Metabolites in red blood cell-based pig kidney perfusate before normothermic perfusion

Pig kidneys were perfused outside the body at body temperature with a perfusion fluid based on red blood cells, a method being developed to preserve donor kidneys and test them before transplantation. This sample was taken from the circuit before the kidney was connected, so it describes the starting perfusate. Glucose, lactate and 20 amino acids were measured by LC-MS.

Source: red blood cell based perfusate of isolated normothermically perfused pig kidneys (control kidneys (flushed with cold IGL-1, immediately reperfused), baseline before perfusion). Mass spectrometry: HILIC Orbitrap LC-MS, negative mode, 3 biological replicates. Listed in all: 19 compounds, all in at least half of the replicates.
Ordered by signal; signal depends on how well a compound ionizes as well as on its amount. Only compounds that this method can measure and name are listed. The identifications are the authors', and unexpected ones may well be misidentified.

Glutamine
Glucose
Lactic acid
Glutamic acid
Leucine or Isoleucine
Phenylalanine
Valine
Lysine
Alanine
Threonine
Tyrosine
Glycine
Proline
Ornithine
Serine
Arginine
Tryptophan
Asparagine
Methionine

Glutamine, glucose and lactate give by far the largest signals, while most other amino acids are low, as expected for fluid that has not yet been in contact with the kidney.